Title: Salmo salar PGK (Phosphoglycerate kinase)

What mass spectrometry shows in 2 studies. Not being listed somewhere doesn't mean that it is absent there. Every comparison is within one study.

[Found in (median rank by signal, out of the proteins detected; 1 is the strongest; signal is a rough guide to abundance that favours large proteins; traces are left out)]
- medulla oblongata | #110 of 9100 (1 study)
- telencephalon | #140 of 9700 (1 study)
- optic tectum | #140 of 9400 (1 study)
- pituitary gland | #140 of 9400 (1 study)
- cerebellum | #140 of 9300 (1 study)
- skin mucus | #280 of 860 (1 study)